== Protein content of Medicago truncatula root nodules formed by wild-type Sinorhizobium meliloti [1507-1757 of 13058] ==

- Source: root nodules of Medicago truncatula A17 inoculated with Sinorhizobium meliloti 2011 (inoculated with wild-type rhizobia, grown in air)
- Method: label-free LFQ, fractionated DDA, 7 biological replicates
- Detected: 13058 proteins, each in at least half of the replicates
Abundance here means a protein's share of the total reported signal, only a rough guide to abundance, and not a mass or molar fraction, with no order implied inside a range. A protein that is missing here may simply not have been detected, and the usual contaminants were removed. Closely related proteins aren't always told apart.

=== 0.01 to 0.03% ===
- 11405229, Malonyl CoA-acyl carrier transacylase
- 11405234, Gamma interferon inducible lysosomal thiol reductase
- 11405773, Hydroxyacylglutathione hydrolase
- 11405797, MAP3K-like kinase
- 11405962, High mobility group (HMG)-box protein
- 11407385, Putative transcription regulator SWI/SNF-BAF60b family
- 11407697, PPR containing plant-like protein
- 11409803, Phosphate-responsive 1 family protein
- 11409873, Glycosyltransferase
- 11410328, Delta-1-pyrroline-5-carboxylate synthase
- 11410928, Putative triacylglycerol lipase
- 11411366, Putative transcription factor C2H2 family
- 11411851, 3-oxoacyl-(Acyl carrier) synthase II
- 11412204, AP-3 complex subunit delta
- 11412477, Pectinesterase inhibitor
- 11414518, PRA1 family protein
- 11415100, PfkB family carbohydrate kinase
- 11415908, Putative proline--tRNA ligase
- 11416437, Folate gamma-glutamyl hydrolase
- 11417846, Polypyrimidine tract-binding-like protein
- 11418037, Syntaxin of plants 122 protein
- 11418124, Putative TMEM14 family protein
- 11418219, Phenylcoumaran benzylic ether reductase-like protein Fi1
- 11418456, Heavy metal transport/detoxification superfamily protein
- 11418586, Glutamine--tRNA ligase
- 11419132, Anthranilate N-hydroxycinnamoyl/benzoyltransferase, putative
- 11419634, Signal recognition particle 54 kDa protein
- 11421679, Mitochondrial inner membrane translocase subunit Tim17/Tim22/Tim23/peroxisomal protein PMP24
- 11422557, Polygalacturonase/glycoside hydrolase family protein
- 11422976, Phosphoglucomutase/phosphomannomutase family protein
- 11423198, Putative nucleotide-binding alpha-beta plait domain-containing protein
- 11423244, Putative K domain-containing protein
- 11425041, Complex I subunit
- 11425703, 1-aminocyclopropane-1-carboxylate oxidase
- 11426050, Proteasome subunit beta
- 11426310, CAP, cysteine-rich secretory protein, antigen 5
- 11426411, Nodule Cysteine-Rich (NCR) secreted peptide
- 11426593, Acetolactate synthase, small subunit
- 11427011, DEAD-box ATP-dependent RNA helicase-like protein
- 11427422, Emp24/gp25L/p24 family protein
- 11427470, Putative tripeptidyl-peptidase II
- 11427620, Eukaryotic peptide chain release factor subunit 1-3
- 11427799, PLAT-plant-stress protein
- 11427896, Putative small GTPase superfamily, ARF/SAR type, P-loop containing nucleoside triphosphate hydrolase
- 11428414, AP complex subunit sigma
- 11428729, Peroxisomal biogenesis factor 11
- 11428923, 12-oxophytodienoate reductase-like protein
- 11429504, 60S ribosomal protein L13a
- 11429935, Alpha-glucosidase
- 11430803, Putative transcription factor C3H family
- 11431189, CSL zinc finger protein
- 11432032, DnaJ heat shock family protein
- 11433283, Putative WPP domain, leucine-rich repeat domain, L domain-containing protein
- 11433292, Plastid fibrillin
- 11433415, 60S ribosomal protein L36a
- 11433925, 40S ribosomal protein S12
- 11434316, Methionine S-methyltransferase
- 11434402, LRR receptor-like kinase
- 11434433, Prolyl 4-hydroxylase alpha-like protein
- 11434475, L-galactono-1,4-lactone dehydrogenase
- 11434572, Putative major facilitator, sugar transporter, major facilitator superfamily
- 11434792, Carbohydrate-binding-like fold protein
- 11434910, Branched-chain-amino-acid aminotransferase
- 11435279, Phospholipase D
- 11436086, Glycoside hydrolase family 3 protein
- 11436153, Protein transporter
- 11436310, Putative transcription factor WD40-like family
- 11436555, Bacterial long-chain fatty acid CoA synthetase
- 11437135, Chaperone DnaJ-domain protein
- 11438087, Amidophosphoribosyltransferase
- 11438189, Elongation factor EF-Tu-like protein
- 11438282, Eukaryotic translation initiation factor 3 subunit H
- 11439020, Adenine phosphoribosyltransferase-like protein
- 11439216, Biotin synthase
- 11439974, Putative tripeptidyl-peptidase II
- 11440318, Glucose-6-phosphate 1-dehydrogenase
- 11440696, ALG2-interacting protein X
- 11441204, DUF3411 domain protein
- 11441561, Putative soyasaponin III rhamnosyltransferase
- 11442875, Plastocyanin-like domain protein
- 11443508, Syntaxin of plants protein
- 11443893, Quinone-oxidoreductase-like protein
- 11444764, CTC-interacting domain protein
- 11444821, AP-4 complex subunit epsilon
- 11445289, Citrate synthase
- 11446411, Putative thimet oligopeptidase
- 11446437, Thioredoxin
- 11446550, Putative signal recognition particle receptor, beta subunit, small GTPase superfamily, ARF type
- 11446851, Pyridoxal 5-phosphate synthase subunit PDX1
- 25479868, Eukaryotic aspartyl protease family protein
- 25479999, Embryo-specific protein
- 25480222, Arginase family protein
- 25480902, Plastocyanin-like domain protein
- 25482189, ATP-dependent RNA helicase DHX8
- 25482265, NADH glutamate synthase
- 25482469, Filament-like plant protein
- 25482483, Putative chaperonin Cpn60/TCP-1 family, groEL-like apical domain, groEL-like equatorial
- 25485076, Carboxy-terminal region remorin
- 25485242, Oligosaccharide transporter
- 25485300, Methionine aminopeptidase 2
- 25485465, Lipid phosphate phosphatase-like protein
- 25485726, Beta-hexosaminidase
- 25485738, 60S ribosomal L35-like protein
- 25486097, Extracellular dermal glycoprotein
- 25486287, Protein ROOT HAIR DEFECTIVE 3 homolog
- 25487255, Plastid developmental protein DAG
- 25487352, Thioredoxin M-type protein
- 25487983, 3-ketoacyl carrier synthase III
- 25488531, Histone-lysine N-methyltransferase
- 25489884, Sucrose non-fermenting-like kinase 2 family protein
- 25489885, Patellin-3 protein
- 25491302, DEAD-box ATP-dependent RNA helicase-like protein
- 25491318, Alba DNA/RNA-binding protein
- 25491727, Putative NADPH:quinone reductase
- 25492545, RAB GTPase-like protein A1D
- 25492711, 4-hydroxy-3-methylbut-2-enyl diphosphate reductase
- 25493004, Carboxypeptidase
- 25493641, 3,5-epimerase/4-reductase
- 25494077, Dihydrolipoamide acetyltransferase component of pyruvate dehydrogenase complex
- 25494185, Stress responsive A/B barrel domain protein
- 25494454, Glycosyltransferase
- 25495172, Formate dehydrogenase, mitochondrial
- 25495641, Putative major facilitator, sugar transporter, major facilitator superfamily
- 25495759, Plant-specific import receptor subunit TOM20
- 25496534, Oxidoreductase/transition metal ion-binding protein, putative
- 25497002, Charged multivesicular body protein
- 25497124, Putative Band 7 domain-containing protein
- 25498743, GDSL-like lipase/acylhydrolase
- 25498855, Alpha-galactosidase
- 25499307, Diaminopimelate epimerase
- 25499412, mRNA-decapping enzyme-like protein
- 25499572, Nuclear pore localization protein NPL4
- 25500193, Putative Zinc finger, U1-type, SF3A2 domain-containing protein
- 25500903, Putative target SNARE coiled-coil domain-containing protein
- 25501022, AT-hook motif nuclear-localized protein
- 25501353, Protein disulfide isomerase (PDI)-like protein
- 25501528, Aldo/keto reductase family oxidoreductase
- 25501589, Putative transcription factor WD40-like family
- 25501703, Signal recognition particle subunit SRP72
- A0A072TLY8, Strubbelig-receptor family 6 protein
- A0A072TSA9, High mobility group (HMG)-box protein
- A0A072U119, Methylenetetrahydrofolate dehydrogenase
- A0A072UE02, Acylamino-acid-releasing enzyme-like protein, putative
- A0A072UGS6, Ubiquitin carboxyl-terminal hydrolase-like protein
- A0A072UGS7, Calcium-transporting ATPase
- A0A072UM13, Heat shock cognate 70 kDa protein
- A0A072UNA3, Phytanoyl-CoA dioxygenase domain protein
- A0A072V0Q9, Subtilisin-like serine protease
- A0A072VH72, N-acyl-L-amino-acid amidohydrolase
- A0A072VQ92, Tyrosine phosphatase
- A0A072VRY1, Callose synthase-like protein
- ACPD, Acyl-[acyl-carrier-protein] desaturase
- B7FGU9, 40S ribosomal protein S21
- carB, putative carbamoyl-phosphate synthase large chain (ammonia chain arginine biosynthesis) protein from Sinorhizobium meliloti
- chvI, Transcriptional regulatory protein from Sinorhizobium meliloti
- clpP, ATP-dependent Clp protease proteolytic subunit
- CP, Pro-cathepsin H
- CYP716A12, Beta-amyrin 28-monooxygenase
- def1, putative peptide deformylase from Sinorhizobium meliloti
- degP3, Serine protease from Sinorhizobium meliloti
- dppA1, Oligopeptide ABC transporter,periplasmic solute-binding component from Sinorhizobium meliloti
- G7IC96, Cysteinyl-tRNA synthetase
- G7IEE2, Small nuclear ribonucleoprotein Sm D1
- G7IKW8, Putative stress up-regulated Nod 19
- G7IYB2, DUF543 domain protein
- G7IYW1, Putative orotate phosphoribosyltransferase, Orotidine-5-phosphate decarboxylase
- G7J506, Delta-aminolevulinic acid dehydratase
- G7J6M6, Ubiquitin carboxyl-terminal hydrolase-like protein
- G7J858, MFS transporter
- G7JD57, diacylglycerol kinase
- G7JJT6, Clathrin-binding protein, putative
- G7JK42, Putative transaldolase
- G7JMQ8, AMSH-like ubiquitin thioesterase-like protein
- G7KEJ5, ER membrane protein complex subunit-like protein
- G7KRM5, Pyrroline-5-carboxylate reductase
- G7KZ97, Ethanolamine-phosphate cytidylyltransferase
- G7L1V8, Aldo/keto reductase family oxidoreductase
- G7LDG5, Malic enzyme
- G7LEN2, Cinnamyl alcohol dehydrogenase
- G7LGH6, Calmodulin-domain kinase CDPK protein
- G7LH37, Aspartokinase-homoserine dehydrogenase
- G7LHQ5, ADP-ribosylation factor GTPase-activating protein AGD10
- gatC, Putative glutamyl-tRNA(GLN) amidotransferase subunit C from Sinorhizobium meliloti
- gcvT, putative aminomethyltransferase (glycine cleavage system T protein) from Sinorhizobium meliloti
- GLB3-1, Group 2 truncated hemoglobin 3-1
- glnII, Glutamate-ammonia ligase from Sinorhizobium meliloti
- groES5, 10 kDa chaperonin from Sinorhizobium meliloti
- hfq, putative RNA binding protein from Sinorhizobium meliloti
- hisD1, putative histidinol dehydrogenase from Sinorhizobium meliloti
- hpt, putative hypoxanthine phosphoribosyltransferase from Sinorhizobium meliloti
- I3T4L2, Putative PH domain-containing protein
- ID:35918900, hypothetical protein from Sinorhizobium meliloti
- ID:35934542, Putative TRAP-type quinic acid transporter,periplasmic solute-binding protein from Sinorhizobium meliloti
- ID:35937306, hypothetical protein from Sinorhizobium meliloti
- ID:35965507, Putative multidrug efflux system from Sinorhizobium meliloti
- ID:35965551, Putative cytochrome C transmembrane protein from Sinorhizobium meliloti
- ID:35966469, putative processing protease from Sinorhizobium meliloti
- ID:35966472, Putative methionine ABC transporter,periplasmic solute-binding protein from Sinorhizobium meliloti
- ID:35966474, HAD-superfamily hydrolase from Sinorhizobium meliloti
- ID:35966553, hypothetical protein from Sinorhizobium meliloti
- ID:35967137, hypothetical protein from Sinorhizobium meliloti
- ID:35967576, hypothetical protein from Sinorhizobium meliloti
- ID:35967888, hypothetical protein from Sinorhizobium meliloti
- ID:35968363, Hypothetical protein from Sinorhizobium meliloti
- ID:35969108, Putative 4-hydroxyphenylpyruvate dioxygenase from Sinorhizobium meliloti
- ID:35973428, Membrane-bound lytic murein transglycosylase from Sinorhizobium meliloti
- ID:35973431, hypothetical protein from Sinorhizobium meliloti
- ileS, putative isoleucyl-tRNA synthetase from Sinorhizobium meliloti
- ilvI, putative acetolactate synthase isozyme III large subunit from Sinorhizobium meliloti
- kdsB, putative 3-deoxy-manno-octulosonate cytidylyltransferase (CMP-KDO synthetase) from Sinorhizobium meliloti
- kpsF3, Putative arabinose 5-phosphate isomerase from Sinorhizobium meliloti
- lepB, putative signal peptidase I transmembrane protein from Sinorhizobium meliloti
- lysS, Lysyl-tRNA synthetase from Sinorhizobium meliloti
- MTR_1g095660, 26S proteasome regulatory complex protein
- MTR_2g073240, Rhamnose biosynthetic-like enzyme
- MTR_2g096010, p-loop nucleoside triphosphate hydrolase superfamily protein
- MTR_2g436030, Acyl-CoA dehydrogenase
- MTR_3g055120, Phytohormone-binding protein
- MTR_3g084820, Nodule Cysteine-Rich (NCR) secreted peptide
- MTR_3g092580, Pre-mRNA-splicing factor SF2-like protein
- MTR_3g097390, Defensin
- MTR_3g116860, Glucose-1-phosphate adenylyltransferase
- MTR_3g118390, Chitinase (Class I) / Hevein
- MTR_4g005830, MAP kinase kinase
- MTR_4g013100, D-glycerate dehydrogenase/hydroxypyruvate reductase
- MTR_4g070910, NOP56-like pre RNA processing ribonucleoprotein
- MTR_4g074950, Enoyl-acyl-carrier reductase
- MTR_4g087520, O-acetylserine (Thiol) lyase
- MTR_4g132270, Lactoylglutathione lyase-like protein
- MTR_6g066250, Small nuclear ribonucleoprotein G
- MTR_6g069685, Ketose-bisphosphate aldolase class-II family protein
- MTR_7g029030, Peroxidase
- MTR_7g085630, Glutamate dehydrogenase
- MTR_7g113680, Nuclear transcription factor Y protein
- MTR_8g028080, Ribonuclease T2 family protein
- murC, putative UDP-N-acetylmuramate--alanine ligase from Sinorhizobium meliloti
- ntrC, Nitrogen assimilation regulatory protein from Sinorhizobium meliloti
- nuoE1, NADH dehydrogenase I chain E from Sinorhizobium meliloti
- nuoG1, putative NADH dehydrogenase I chain G from Sinorhizobium meliloti
- oxaA, Putative inner-membrane transmembrane protein from Sinorhizobium meliloti
- panB, putative 3-methyl-2-oxobutanoate hydroxymethyltransferase from Sinorhizobium meliloti
- pgm, putative phosphoglucomutase (glucose phosphomutase) from Sinorhizobium meliloti
- phoD, Phosphate uptake ABC transporter periplasmic solute-binding protein precursor from Sinorhizobium meliloti
- phoH, Putative phosphate starvation-inducible protein PhoH,predicted ATPase from Sinorhizobium meliloti
- prs, putative ribose-phosphate pyrophosphokinase from Sinorhizobium meliloti
- Q2MGR2, Calcyclin-binding protein
- rluC, putative ribosomal large subunit pseudouridine synthase C from Sinorhizobium meliloti
- rnd2, Putative ribonuclease D from Sinorhizobium meliloti
- rph, putative ribonuclease PH protein from Sinorhizobium meliloti
- ssb, putative single-strand binding protein from Sinorhizobium meliloti
- thrC1, putative threonine synthase from Sinorhizobium meliloti